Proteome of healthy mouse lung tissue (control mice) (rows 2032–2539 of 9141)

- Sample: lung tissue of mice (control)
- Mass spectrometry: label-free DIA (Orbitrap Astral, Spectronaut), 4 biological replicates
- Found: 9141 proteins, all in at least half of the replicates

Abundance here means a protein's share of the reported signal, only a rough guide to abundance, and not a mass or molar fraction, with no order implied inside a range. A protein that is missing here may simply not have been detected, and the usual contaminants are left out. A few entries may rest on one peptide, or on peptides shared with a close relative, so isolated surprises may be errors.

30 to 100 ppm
- Aacs (Acetoacetyl-CoA synthetase)
- Aars1 (Alanine--tRNA ligase, cytoplasmic)
- Abca3 (Phospholipid-transporting ATPase ABCA3)
- Abcb11 (Bile salt export pump)
- Abcb1b (ATP-dependent translocase ABCB1)
- Abhd11 (sn-1-specific diacylglycerol lipase ABHD11)
- Abi2 (Abl interactor 2)
- Ablim1 (Actin-binding LIM protein 1)
- Acacb (Acetyl-CoA carboxylase 2)
- Acad8 (Isobutyryl-CoA dehydrogenase, mitochondrial)
- Accs (1-aminocyclopropane-1-carboxylate synthase-like protein 1)
- Acsl4 (Long-chain-fatty-acid--CoA ligase 4)
- Actl6a (Actin-like protein 6A)
- Adamtsl1 (ADAMTS-like protein 1)
- Adgrf5 (Adhesion G protein-coupled receptor F5)
- Adprs (ADP-ribosylhydrolase ARH3)
- Adrm1 (Proteasomal ubiquitin receptor ADRM1)
- Adss1 (Adenylosuccinate synthetase isozyme 1)
- Afap1l1 (Actin filament-associated protein 1-like 1)
- Agfg1 (Arf-GAP domain and FG repeat-containing protein 1)
- Agt (Angiotensinogen)
- Ahcyl2 (Putative adenosylhomocysteinase 3)
- Akap13 (A-kinase anchor protein 13)
- Akr1b8 (Aldose reductase-related protein 2)
- Akr7a2 (Aflatoxin B1 aldehyde reductase member 2)
- Ampd3 (AMP deaminase 3)
- Anapc5 (Anaphase-promoting complex subunit 5)
- Anks1a (Ankyrin repeat and SAM domain-containing protein 1A)
- Apom (Apolipoprotein M)
- Apool (MICOS complex subunit Mic27)
- Arap1 (Arf-GAP with Rho-GAP domain, ANK repeat and PH domain-containing protein 1)
- Arap3 (Arf-GAP with Rho-GAP domain, ANK repeat and PH domain-containing protein 3)
- Arfgef1 (Brefeldin A-inhibited guanine nucleotide-exchange protein 1)
- Arhgap17 (Rho GTPase-activating protein 17)
- Arhgap18 (Rho GTPase-activating protein 18)
- Arhgap31 (Rho GTPase-activating protein 31)
- Arl8b (ADP-ribosylation factor-like protein 8B)
- Atad1 (Outer mitochondrial transmembrane helix translocase)
- Atad3a (ATPase family AAA domain-containing protein 3A)
- Atl1 (Atlastin-1)
- Atp11a (Phospholipid-transporting ATPase IH)
- Atp5if1 (ATPase inhibitor, mitochondrial)
- Atp6v1c1 (V-type proton ATPase subunit C 1)
- Atp6v1d (V-type proton ATPase subunit D)
- B2m (Beta-2-microglobulin)
- Baiap2 (BAR/IMD domain-containing adapter protein 2)
- Bcat2 (Branched-chain-amino-acid aminotransferase, mitochondrial)
- Bin1 (Myc box-dependent-interacting protein 1)
- Bloc1s4 (Biogenesis of lysosome-related organelles complex 1 subunit 4)
- Brk1 (Protein BRICK1)
- Bst2 (Bone marrow stromal antigen 2)
- Bud31 (Protein BUD31 homolog)
- C8b (Complement component C8 beta chain)
- Ca14 (Carbonic anhydrase 14)
- Ca8 (Carbonic anhydrase-related protein)
- Cacna2d1 (Voltage-dependent calcium channel subunit alpha-2/delta-1)
- Cars1 (Cysteine--tRNA ligase, cytoplasmic)
- Casp7 (Caspase-7)
- Casp8 (Caspase-8)
- Cbr4 (3-oxoacyl-[acyl-carrier-protein] reductase)
- Cbx1 (Chromobox protein homolog 1)
- Ccdc194 (Coiled-coil domain-containing protein 194)
- Ccdc47 (PAT complex subunit CCDC47)
- Ccdc78 (Coiled-coil domain-containing protein 78)
- Ccz1 (Vacuolar fusion protein CCZ1 homolog)
- Cd44 (CD44 antigen)
- Cdc42bpb (Serine/threonine-protein kinase MRCK beta)
- Cds2 (Phosphatidate cytidylyltransferase 2)
- Cep135 (Centrosomal protein of 135 kDa)
- Cetn2 (Centrin-2)
- Cfi (Complement factor I)
- Chmp2a (Charged multivesicular body protein 2a)
- Chmp3 (Charged multivesicular body protein 3)
- Chmp4b (Charged multivesicular body protein 4b)
- Cisd1 (CDGSH iron-sulfur domain-containing protein 1)
- Cisd2 (CDGSH iron-sulfur domain-containing protein 2)
- Cldn3 (Claudin-3)
- Clec2d (C-type lectin domain family 2 member D)
- Clip1 (CAP-Gly domain-containing linker protein 1)
- Cnih4 (Protein cornichon homolog 4)
- Cnp (2',3'-cyclic-nucleotide 3'-phosphodiesterase)
- Cnpy4 (Protein canopy homolog 4)
- Col15a1 (Collagen alpha-1(XV) chain)
- Col5a2 (Collagen alpha-2(V) chain)
- Cope (Coatomer subunit epsilon)
- Cops2 (COP9 signalosome complex subunit 2)
- Cops8 (COP9 signalosome complex subunit 8)
- Cpd (Carboxypeptidase D)
- Cpox (Oxygen-dependent coproporphyrinogen-III oxidase, mitochondrial)
- Cpsf3 (Cleavage and polyadenylation specificity factor subunit 3)
- Cpsf6 (Cleavage and polyadenylation specificity factor subunit 6)
- Cpt2 (Carnitine O-palmitoyltransferase 2, mitochondrial)
- Crocc2 (Ciliary rootlet coiled-coil protein 2)
- Cryzl1 (Quinone oxidoreductase-like protein 1)
- Ctnnbl1 (Beta-catenin-like protein 1)
- Ctps1 (CTP synthase 1)
- Ctps2 (CTP synthase 2)
- Cul4b (Cullin-4B)
- Cul5 (Cullin-5)
- Cuta (Protein CutA)
- Cwc25 (Pre-mRNA-splicing factor CWC25 homolog)
- Czib (CXXC motif containing zinc binding protein)
- Daam1 (Disheveled-associated activator of morphogenesis 1)
- Dbnl (Drebrin-like protein)
- Ddi2 (Protein DDI1 homolog 2)
- Ddx42 (ATP-dependent RNA helicase DDX42)
- Dennd3 (DENN domain-containing protein 3)
- Derl1 (Derlin-1)
- Dip2b (Disco-interacting protein 2 homolog B)
- Dlg1 (Disks large homolog 1)
- Dnajb1 (DnaJ homolog subfamily B member 1)
- Dnajb6 (DnaJ homolog subfamily B member 6)
- Dnttip2 (Deoxynucleotidyltransferase terminal-interacting protein 2)
- Dock1 (Dedicator of cytokinesis protein 1)
- Dock5 (Dedicator of cytokinesis protein 5)
- Dock6 (Dedicator of cytokinesis protein 6)
- Dock7 (Dedicator of cytokinesis protein 7)
- Drg2 (Developmentally-regulated GTP-binding protein 2)
- Dsp (Desmoplakin)
- Ebp (3-beta-hydroxysteroid-Delta(8),Delta(7)-isomerase)
- Ecm1 (Extracellular matrix protein 1)
- Efnb1 (Ephrin-B1)
- Eif2s3x (Eukaryotic translation initiation factor 2 subunit 3, X-linked)
- Eif3m (Eukaryotic translation initiation factor 3 subunit M)
- Eif4e (Eukaryotic translation initiation factor 4E)
- Eif5b (Eukaryotic translation initiation factor 5B)
- Eif6 (Eukaryotic translation initiation factor 6)
- Elmo1 (Engulfment and cell motility protein 1)
- Elmo2 (Engulfment and cell motility protein 2)
- Emb (Embigin)
- Emc1 (ER membrane protein complex subunit 1)
- Emc7 (Endoplasmic reticulum membrane protein complex subunit 7)
- Endog (Endonuclease G, mitochondrial)
- Entpd2 (Ectonucleoside triphosphate diphosphohydrolase 2)
- Epn1 (Epsin-1)
- Epx (Eosinophil peroxidase)
- Ergic1 (Endoplasmic reticulum-Golgi intermediate compartment protein 1)
- Evpl (Envoplakin)
- Ewsr1 (RNA-binding protein EWS)
- Exoc1 (Exocyst complex component 1)
- Exoc7 (Exocyst complex component 7)
- Faf2 (FAS-associated factor 2)
- FAM120A (Constitutive coactivator of PPAR-gamma-like protein 1)
- Fam3c (Protein FAM3C)
- Fbxo22 (F-box only protein 22)
- Fermt3 (Fermitin family homolog 3)
- Flrt3 (Leucine-rich repeat transmembrane protein FLRT3)
- Fxr2 (RNA-binding protein FXR2)
- Gabarapl2 (Gamma-aminobutyric acid receptor-associated protein-like 2)
- Gar1 (H/ACA ribonucleoprotein complex subunit 1)
- Gart (Trifunctional purine biosynthetic protein adenosine-3)
- Gba1 (Lysosomal acid glucosylceramidase)
- Gbe1 (1,4-alpha-glucan-branching enzyme)
- Gbf1 (Golgi-specific brefeldin A-resistance guanine nucleotide exchange factor 1)
- Gbp7 (Guanylate-binding protein 7)
- Gcnt2 (N-acetyllactosaminide beta-1,6-N-acetylglucosaminyl-transferase)
- Gdpd1 (Lysophospholipase D GDPD1)
- Gga3 (ADP-ribosylation factor-binding protein GGA3)
- Glb1 (Beta-galactosidase)
- Gls (Glutaminase kidney isoform, mitochondrial)
- Gmppa (Mannose-1-phosphate guanylyltransferase regulatory subunit alpha)
- Gmps (GMP synthase [glutamine-hydrolyzing])
- Gnai3 (Guanine nucleotide-binding protein G(i) subunit alpha-3)
- Gng11 (Guanine nucleotide-binding protein G(I)/G(S)/G(O) subunit gamma-11)
- Gng5 (Guanine nucleotide-binding protein G(I)/G(S)/G(O) subunit gamma-5)
- Gnpnat1 (Glucosamine 6-phosphate N-acetyltransferase)
- Gns (N-acetylglucosamine-6-sulfatase)
- Golga2 (Golgin subfamily A member 2)
- Gp1ba (Platelet glycoprotein Ib alpha chain)
- Gp1bb (Platelet glycoprotein Ib beta chain)
- Gpld1 (Phosphatidylinositol-glycan-specific phospholipase D)
- Gsdmd (Gasdermin-D)
- Gsk3b (Glycogen synthase kinase-3 beta)
- Gstm6 (Glutathione S-transferase Mu 6)
- Gusb (Beta-glucuronidase)
- H2-Aa (H-2 class II histocompatibility antigen, A-B alpha chain)
- Hbb-y (Hemoglobin subunit epsilon-Y2)
- Hcfc1 (Host cell factor 1)
- Hcls1 (Hematopoietic lineage cell-specific protein)
- Hibch (3-hydroxyisobutyryl-CoA hydrolase, mitochondrial)
- Hmgb3 (High mobility group protein B3)
- Hmox2 (Heme oxygenase 2)
- Hs2st1 (Heparan sulfate 2-O-sulfotransferase 1)
- Hsdl1 (Inactive hydroxysteroid dehydrogenase-like protein 1)
- Hspa13 (Heat shock 70 kDa protein 13)
- Htra2 (Serine protease HTRA2, mitochondrial)
- Ifi30 (Gamma-interferon-inducible lysosomal thiol reductase)
- Ifit3 (Interferon-induced protein with tetratricopeptide repeats 3)
- Igbp1 (Immunoglobulin-binding protein 1)
- Igkc (Immunoglobulin kappa constant)
- Igkv6-17 (Immunoglobulin kappa chain variable 6-17)
- Ik (Protein Red)
- Ilf2 (Interleukin enhancer-binding factor 2)
- Inpp1 (Inositol polyphosphate 1-phosphatase)
- Irgm1 (Immunity-related GTPase family M protein 1)
- Isoc2a (Isochorismatase domain-containing protein 2A)
- Ist1 (IST1 homolog)
- Itga2b (Integrin alpha-IIb)
- Itga5 (Integrin alpha-5)
- Itgb1bp1 (Integrin beta-1-binding protein 1)
- Itgb2 (Integrin beta-2)
- Itgb3 (Integrin beta-3)
- Itih1 (Inter-alpha-trypsin inhibitor heavy chain H1)
- Itih4 (Inter alpha-trypsin inhibitor, heavy chain 4)
- Itpr1 (Inositol 1,4,5-trisphosphate-gated calcium channel ITPR1)
- Jak1 (Tyrosine-protein kinase JAK1)
- Jcad (Junctional cadherin 5-associated protein)
- Kif1c (Kinesin-like protein KIF1C)
- Kif3b (Kinesin-like protein KIF3B)
- Kit (Mast/stem cell growth factor receptor Kit)
- Klc2 (Kinesin light chain 2)
- Klkb1 (Plasma kallikrein)
- Kpna3 (Importin subunit alpha-4)
- Kpna4 (Importin subunit alpha-3)
- Lamtor1 (Ragulator complex protein LAMTOR1)
- Lancl2 (LanC-like protein 2)
- Lgals3bp (Galectin-3-binding protein)
- Lifr (Leukemia inhibitory factor receptor)
- Lipe (Hormone-sensitive lipase)
- Llgl2 (LLGL scribble cell polarity complex component 2)
- Lmcd1 (LIM and cysteine-rich domains protein 1)
- Lmod1 (Leiomodin-1)
- Lpl (Lipoprotein lipase)
- Lrrc8a (Volume-regulated anion channel subunit LRRC8A)
- Lrrc8c (Volume-regulated anion channel subunit LRRC8C)
- Lsm2 (U6 snRNA-associated Sm-like protein LSm2)
- Lsm8 (U6 snRNA-associated Sm-like protein LSm8)
- Luc7l3 (Luc7-like protein 3)
- Lzic (Protein LZIC)
- Mab21l4 (Protein mab-21-like 4)
- Macrod1 (ADP-ribose glycohydrolase MACROD1)
- Mak (Serine/threonine-protein kinase MAK)
- Man2a1 (Alpha-mannosidase 2)
- Map2k1 (Dual specificity mitogen-activated protein kinase kinase 1)
- Map3k20 (Mitogen-activated protein kinase kinase kinase 20)
- Map6 (Microtubule-associated protein 6)
- Map7d1 (MAP7 domain-containing protein 1)
- Mapre3 (Microtubule-associated protein RP/EB family member 3)
- Mars1 (Methionine--tRNA ligase, cytoplasmic)
- Marveld1 (MARVEL domain-containing protein 1)
- Metap1 (Methionine aminopeptidase 1)
- Mgll (Monoglyceride lipase)
- Mgst3 (Glutathione S-transferase 3, mitochondrial)
- Mid1ip1 (Mid1-interacting protein 1)
- Mien1 (Migration and invasion enhancer 1)
- Mndal (Myeloid cell nuclear differentiation antigen-like protein)
- Mon2 (Protein MON2 homolog)
- Mpz (Myelin protein P0)
- Mrc1 (Macrophage mannose receptor 1)
- Mri1 (Methylthioribose-1-phosphate isomerase)
- Msra (Mitochondrial peptide methionine sulfoxide reductase)
- Mt-Cyb (Cytochrome b)
- Mta2 (Metastasis-associated protein MTA2)
- Myg1 (MYG1 exonuclease)
- Myo6 (Unconventional myosin-VI)
- Naa15 (N-alpha-acetyltransferase 15, NatA auxiliary subunit)
- Naa16 (N-alpha-acetyltransferase 16, NatA auxiliary subunit)
- Naaa (N-acylethanolamine-hydrolyzing acid amidase)
- Nae1 (NEDD8-activating enzyme E1 regulatory subunit)
- Ncald (Neurocalcin-delta)
- Ncbp1 (Nuclear cap-binding protein subunit 1)
- Ncf2 (Neutrophil cytosol factor 2)
- Ndufa1 (NADH dehydrogenase [ubiquinone] 1 alpha subcomplex subunit 1)
- Ndufc2 (NADH dehydrogenase [ubiquinone] 1 subunit C2)
- Ndufs6 (NADH dehydrogenase [ubiquinone] iron-sulfur protein 6, mitochondrial)
- Necap2 (Adaptin ear-binding coat-associated protein 2)
- Nectin4 (Nectin-4)
- Nek7 (Serine/threonine-protein kinase Nek7)
- Nelfcd (Negative elongation factor D)
- Nfia (Nuclear factor 1 A-type)
- Nfu1 (NFU1 iron-sulfur cluster scaffold homolog, mitochondrial)
- Nipsnap1 (Protein NipSnap homolog 1)
- Nipsnap3b (Protein NipSnap homolog 3B)
- Nit1 (Deaminated glutathione amidase)
- Nln (Neurolysin, mitochondrial)
- Nomo1 (BOS complex subunit NOMO1)
- Npc1 (NPC intracellular cholesterol transporter 1)
- Npr1 (Atrial natriuretic peptide receptor 1)
- Nqo1 (NAD(P)H dehydrogenase [quinone] 1)
- Nrdc (Nardilysin)
- Nudt16 (U8 snoRNA-decapping enzyme)
- Nup155 (Nuclear pore complex protein Nup155)
- Nup98 (Nuclear pore complex protein Nup98-Nup96)
- Ocln (Occludin)
- P01644 (Ig kappa chain V-V region HP R16.7)
- P01671 (Ig kappa chain V-III region PC 7175)
- P06330 (Ig heavy chain V region AC38 205.12)
- P2rx4 (P2X purinoceptor 4)
- P4ha1 (Prolyl 4-hydroxylase subunit alpha-1)
- Palm (Paralemmin-1)
- Patj (InaD-like protein)
- Pcna (Proliferating cell nuclear antigen)
- Pdcl3 (Phosducin-like protein 3)
- Pdgfrb (Platelet-derived growth factor receptor beta)
- Pdia5 (Protein disulfide-isomerase A5)
- Pdk1 ([Pyruvate dehydrogenase (acetyl-transferring)] kinase isozyme 1, mitochondrial)
- Pdlim3 (PDZ and LIM domain protein 3)
- Pdxk (Pyridoxal kinase)
- Pfkm (ATP-dependent 6-phosphofructokinase, muscle type)
- Pgs1 (CDP-diacylglycerol--glycerol-3-phosphate 3-phosphatidyltransferase, mitochondrial)
- Phf12 (PHD finger protein 12)
- Pi4k2a (Phosphatidylinositol 4-kinase type 2-alpha)
- Pi4ka (Phosphatidylinositol 4-kinase alpha)
- Pik3c3 (Phosphatidylinositol 3-kinase catalytic subunit type 3)
- Pip4k2b (Phosphatidylinositol 5-phosphate 4-kinase type-2 beta)
- Pkn2 (Serine/threonine-protein kinase N2)
- Plac8 (Placenta-specific gene 8 protein)
- Plcb1 (1-phosphatidylinositol 4,5-bisphosphate phosphodiesterase beta-1)
- Plcd1 (1-phosphatidylinositol 4,5-bisphosphate phosphodiesterase delta-1)
- Pls1 (Plastin-1)
- Plscr1 (Phospholipid scramblase 1)
- Plxnb2 (Plexin-B2)
- Pml (Protein PML)
- Pmpcb (Mitochondrial-processing peptidase subunit beta)
- Pnpo (Pyridoxine-5'-phosphate oxidase)
- Pon2 (Serum paraoxonase/arylesterase 2)
- Ppfibp1 (Liprin-beta-1)
- Ppih (Peptidyl-prolyl cis-trans isomerase H)
- Ppm1a (Protein phosphatase 1A)
- Ppp1r12c (Protein phosphatase 1 regulatory subunit 12C)
- Ppp2r5a (Serine/threonine-protein phosphatase 2A 56 kDa regulatory subunit alpha isoform)
- Ppp2r5e (Serine/threonine-protein phosphatase 2A 56 kDa regulatory subunit epsilon isoform)
- Ppp6c (Serine/threonine-protein phosphatase 6 catalytic subunit)
- Ppp6r1 (Serine/threonine-protein phosphatase 6 regulatory subunit 1)
- Preb (Guanine nucleotide-exchange factor SEC12)
- Prkca (Protein kinase C alpha type)
- Prkcd (Protein kinase C delta type)
- Prkci (Protein kinase C iota type)
- Prmt1 (Protein arginine N-methyltransferase 1)
- Prmt5 (Protein arginine N-methyltransferase 5)
- Prpf40a (Pre-mRNA-processing factor 40 homolog A)
- Prpsap1 (Phosphoribosyl pyrophosphate synthase-associated protein 1)
- Psmb7 (Proteasome subunit beta type-7)
- Psme3 (Proteasome activator complex subunit 3)
- Pspc1 (Paraspeckle component 1)
- Ptpn1 (Tyrosine-protein phosphatase non-receptor type 1)
- Ptprm (Receptor-type tyrosine-protein phosphatase mu)
- Pxdn (Peroxidasin homolog)
- Pycr1 (Pyrroline-5-carboxylate reductase 1, mitochondrial)
- Rab34 (Ras-related protein Rab-34)
- Rabgef1 (Rab5 GDP/GTP exchange factor)
- Rai14 (Ankycorbin)
- Ralb (Ras-related protein Ral-B)
- Ranbp2 (E3 SUMO-protein ligase RanBP2)
- Rap2b (Ras-related protein Rap-2b)
- Rbm14 (RNA-binding protein 14)
- Rbm42 (RNA-binding protein 42)
- Rcn1 (Reticulocalbin-1)
- Reep6 (Receptor expression-enhancing protein 6)
- Reps2 (RalBP1-associated Eps domain-containing protein 2)
- Rfc4 (Replication factor C subunit 4)
- Rida (2-iminobutanoate/2-iminopropanoate deaminase)
- Rimoc1 (RAB7A-interacting MON1-CCZ1 complex subunit 1)
- Ripor1 (Rho family-interacting cell polarization regulator 1)
- Rmdn1 (Regulator of microtubule dynamics protein 1)
- Rock1 (Rho-associated protein kinase 1)
- Rp2 (Protein XRP2)
- Rpia (Ribose-5-phosphate isomerase)
- Rpl29 (Large ribosomal subunit protein eL29)
- Rpl37a (Large ribosomal subunit protein eL43)
- Rras2 (Ras-related protein R-Ras2)
- RtcA (RNA 3'-terminal phosphate cyclase)
- Rtl5 (Retrotransposon Gag-like protein 5)
- Rufy1 (RUN and FYVE domain-containing protein 1)
- S100a1 (Protein S100-A1)
- Sacs (Sacsin)
- Safb (Scaffold attachment factor B1)
- Sap18 (Histone deacetylase complex subunit SAP18)
- Scly (Selenocysteine lyase)
- Scrn2 (Secernin-2)
- Scrn3 (Secernin-3)
- Scyl2 (SCY1-like protein 2)
- Selenof (Selenoprotein F)
- Sema3a (Semaphorin-3A)
- Sepsecs (O-phosphoseryl-tRNA(Sec) selenium transferase)
- Septin10 (Septin-10)
- Serpine2 (Glia-derived nexin)
- Serpinf1 (Pigment epithelium-derived factor)
- Sf3b6 (Splicing factor 3B subunit 6)
- Sftpd (Pulmonary surfactant-associated protein D)
- Sfxn1 (Sideroflexin-1)
- Sgcd (Delta-sarcoglycan)
- Sgta (Small glutamine-rich tetratricopeptide repeat-containing protein alpha)
- Sh3bgrl2 (SH3 domain-binding glutamic acid-rich-like protein 2)
- Sh3gl1 (Endophilin-A2)
- Skt (Sickle tail protein)
- Slc12a9 (Solute carrier family 12 member 9)
- Slc16a1 (Monocarboxylate transporter 1)
- Slc1a5 (Neutral amino acid transporter B(0))
- Slc1a7 (Excitatory amino acid transporter 5)
- Slc25a20 (Mitochondrial carnitine/acylcarnitine carrier protein)
- Slc25a51 (Mitochondrial nicotinamide adenine dinucleotide transporter SLC25A51)
- Slc27a4 (Long-chain fatty acid transport protein 4)
- Slc39a4 (Zinc transporter ZIP4)
- Slc44a1 (Choline transporter-like protein 1)
- Slfn5 (Schlafen family member 5)
- Smc1a (Structural maintenance of chromosomes protein 1A)
- Smc3 (Structural maintenance of chromosomes protein 3)
- Smchd1 (Structural maintenance of chromosomes flexible hinge domain-containing protein 1)
- Smpdl3a (Cyclic GMP-AMP phosphodiesterase SMPDL3A)
- Smu1 (WD40 repeat-containing protein SMU1)
- Snap25 (Synaptosomal-associated protein 25)
- Snrpc (U1 small nuclear ribonucleoprotein C)
- Snx18 (Sorting nexin-18)
- Snx27 (Sorting nexin-27)
- Snx4 (Sorting nexin-4)
- Soat1 (Sterol O-acyltransferase 1)
- Spcs2 (Signal peptidase complex subunit 2)
- Spcs3 (Signal peptidase complex subunit 3)
- Sptlc1 (Serine palmitoyltransferase 1)
- Sptlc2 (Serine palmitoyltransferase 2)
- Srl (Sarcalumenin)
- Srp9 (Signal recognition particle 9 kDa protein)
- Ssbp1 (Single-stranded DNA-binding protein, mitochondrial)
- Ssr3 (Translocon-associated protein subunit gamma)
- Ssrp1 (FACT complex subunit SSRP1)
- Stag2 (Cohesin subunit SA-2)
- Stam (Signal transducing adapter molecule 1)
- Stat5b (Signal transducer and activator of transcription 5B)
- Stk25 (Serine/threonine-protein kinase 25)
- Stk3 (Serine/threonine-protein kinase 3)
- Stom (Stomatin)
- Ston1 (Stonin-1)
- Strip1 (Striatin-interacting protein 1)
- Strn4 (Striatin-4)
- Sts (Steryl-sulfatase)
- Stx4 (Syntaxin-4)
- Stxbp2 (Syntaxin-binding protein 2)
- Sult1a1 (Sulfotransferase 1A1)
- Sult1d1 (Sulfotransferase 1 family member D1)
- Sun1 (SUN domain-containing protein 1)
- Sun2 (SUN domain-containing protein 2)
- Synpo (Synaptopodin)
- Tacstd2 (Tumor-associated calcium signal transducer 2)
- Taok3 (Serine/threonine-protein kinase TAO3)
- Tap2 (Antigen peptide transporter 2)
- Tapt1 (Transmembrane anterior posterior transformation protein 1)
- Tax1bp1 (Tax1-binding protein 1 homolog)
- Tbc1d10a (TBC1 domain family member 10A)
- Tbc1d9b (TBC1 domain family member 9B)
- Tbcb (Tubulin-folding cofactor B)
- Tcea1 (Transcription elongation factor A protein 1)
- Tfrc (Transferrin receptor protein 1)
- Thnsl2 (Threonine synthase-like 2)
- Thoc2 (THO complex subunit 2)
- Thrap3 (Thyroid hormone receptor-associated protein 3)
- Thy1 (Thy-1 membrane glycoprotein)
- Thyn1 (Thymocyte nuclear protein 1)
- Tm9sf4 (Transmembrane 9 superfamily member 4)
- Tmcc2 (Transmembrane and coiled-coil domains protein 2)
- Tmed2 (Transmembrane emp24 domain-containing protein 2)
- Tmed4 (Transmembrane emp24 domain-containing protein 4)
- Tmem175 (Endosomal/lysosomal proton channel TMEM175)
- Tmem256 (Transmembrane protein 256)
- Tmem258 (Dolichyl-diphosphooligosaccharide--protein glycosyltransferase subunit TMEM258)
- Tmtc3 (Protein O-mannosyl-transferase TMTC3)
- Tmx4 (Thioredoxin-related transmembrane protein 4)
- Tnpo2 (Transportin-2)
- Tnpo3 (Transportin-3)
- Tom1 (Target of Myb1 membrane trafficking protein)
- Tom1l2 (TOM1-like protein 2)
- Tor1a (Torsin-1A)
- Tpk1 (Thiamine pyrophosphokinase 1)
- Tpr (Nucleoprotein TPR)
- Tra2a (Transformer-2 protein homolog alpha)
- Tram1 (Translocating chain-associated membrane protein 1)
- Trappc12 (Trafficking protein particle complex subunit 12)
- Trappc6b (Trafficking protein particle complex subunit 6B)
- Trim16 (Tripartite motif-containing protein 16)
- Trim25 (E3 ubiquitin/ISG15 ligase TRIM25)
- Trim3 (Tripartite motif-containing protein 3)
- Trim46 (Tripartite motif-containing protein 46)
- Triobp (TRIO and F-actin-binding protein)
- Trip10 (Cdc42-interacting protein 4)
- Trmt11 (tRNA (guanine(10)-N(2))-methyltransferase TRMT11)
- Trmt44 (Probable tRNA (uracil-O(2)-)-methyltransferase)
- Trpc4 (Short transient receptor potential channel 4)
- Tsc22d1 (TSC22 domain family protein 1)
- Tspo (Translocator protein)
- Txnrd2 (Thioredoxin reductase 2, mitochondrial)
- Uba7 (Ubiquitin-like modifier-activating enzyme 7)
- Ubap2l (Ubiquitin-associated protein 2-like)
- Ube2h (Ubiquitin-conjugating enzyme E2 H)
- Ube2o ((E3-independent) E2 ubiquitin-conjugating enzyme UBE2O)
- Ugdh (UDP-glucose 6-dehydrogenase)
- Uqcr11 (Cytochrome b-c1 complex subunit 10)
- Urod (Uroporphyrinogen decarboxylase)
- Usp39 (Ubiquitin carboxyl-terminal hydrolase 39)
- Usp7 (Ubiquitin carboxyl-terminal hydrolase 7)
- Vac14 (Protein VAC14 homolog)
- Vamp5 (Vesicle-associated membrane protein 5)
- Vamp8 (Vesicle-associated membrane protein 8)
- Vav1 (Proto-oncogene vav)
- Vkorc1 (Vitamin K epoxide reductase complex subunit 1)
- Vma21 (Vacuolar ATPase assembly integral membrane protein Vma21)
- Vps13c (Intermembrane lipid transfer protein VPS13C)
- Vps35l (VPS35 endosomal protein-sorting factor-like)
- Vrk1 (Serine/threonine-protein kinase VRK1)
- Vti1b (Vesicle transport through interaction with t-SNAREs homolog 1B)
- Vwa8 (von Willebrand factor A domain-containing protein 8)
- Washc5 (WASH complex subunit 5)
- Wasl (Actin nucleation-promoting factor WASL)
- Wdr81 (WD repeat-containing protein 81)
- Wfs1 (Wolframin)
- Xpo5 (Exportin-5)
- Xrn2 (5'-3' exoribonuclease 2)
- Zc2hc1a (Zinc finger C2HC domain-containing protein 1A)
- Zswim8 (Zinc finger SWIM domain-containing protein 8)